**Probable inactive ATP-dependent zinc metalloprotease FTSHI 2, chloroplastic (FTSHI2) in Arabidopsis thaliana**

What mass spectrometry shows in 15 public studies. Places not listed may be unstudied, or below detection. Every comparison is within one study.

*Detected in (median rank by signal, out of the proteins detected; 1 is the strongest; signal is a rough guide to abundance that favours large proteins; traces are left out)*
  whole plant	#2900 of 10000 (1 study)
  shoot	#2200 of 5200 (4 studies, 1500 to 3100)
  root	#3100 of 7600 (3 studies, 2200 to 4600)
  seedling	#2500 of 4300 (7 studies, 1000 to 3900)
  seed	#3800 of 7800 (1 study)

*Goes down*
  carbon starvation vs control with carbon [Arabidopsis thaliana Col-0 plants]: 1.9-fold (n=4)
  carbon starvation vs control with carbon, in atg8 nine-gene mutant [Arabidopsis thaliana plants]: quantified only in atg8 control (n=4)